# Proteins captured by a retinal-based ALDH activity probe in human BT-20 breast cancer cells

BT-20 triple-negative breast cancer cells were treated in situ with STA-181, an alkyne-tagged activity-based probe that mimics retinal and reacts covalently with active aldehyde dehydrogenases, or with DMSO vehicle. Probe-labelled proteins were clicked to biotin-azide, purified on avidin beads and identified by label-free mass spectrometry. ALDH1A3 is one of the retinaldehyde dehydrogenases that oxidise retinal to all-trans retinoic acid.

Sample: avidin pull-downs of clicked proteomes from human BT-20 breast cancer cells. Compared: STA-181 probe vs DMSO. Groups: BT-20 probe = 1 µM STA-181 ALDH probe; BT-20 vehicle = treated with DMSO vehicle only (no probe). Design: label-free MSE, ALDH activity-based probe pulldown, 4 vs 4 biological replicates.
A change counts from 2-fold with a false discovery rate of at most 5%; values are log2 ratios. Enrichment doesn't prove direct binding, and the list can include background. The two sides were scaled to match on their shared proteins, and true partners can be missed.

Of 46 proteins tested, 6 were enriched.

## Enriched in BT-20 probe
{"Gene": "VDAC2", "Protein": "Non-selective voltage-gated ion channel VDAC2", "Log2 ratio": "+2.8", "Same direction in": "4/4"}
{"Gene": "SLC25A5", "Protein": "ADP/ATP translocase 2", "Log2 ratio": "+1.4", "Same direction in": "4/4"}

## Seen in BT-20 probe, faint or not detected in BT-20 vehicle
{"Symbol": "ESYT2", "Description": "Extended synaptotagmin-2", "Replicates detected": "4/4"}
{"Symbol": "ALDH3A2", "Description": "Aldehyde dehydrogenase family 3 member A2", "Replicates detected": "4/4"}
{"Symbol": "ALDH1A3", "Description": "Retinaldehyde dehydrogenase 3", "Replicates detected": "4/4"}
{"Symbol": "NCEH1", "Description": "Neutral cholesterol ester hydrolase 1", "Replicates detected": "4/4"}

Two aldehyde dehydrogenases, the retinaldehyde dehydrogenase ALDH1A3 and the fatty aldehyde dehydrogenase ALDH3A2, were detected only with the probe, pointing to active retinoic acid-producing enzyme in this line. The largest measured fold changes, however, are of the mitochondrial membrane proteins VDAC2 and SLC25A5, and ER proteins such as ESYT2 and NCEH1 were also detected only with the probe; these are likely off-targets of the probe.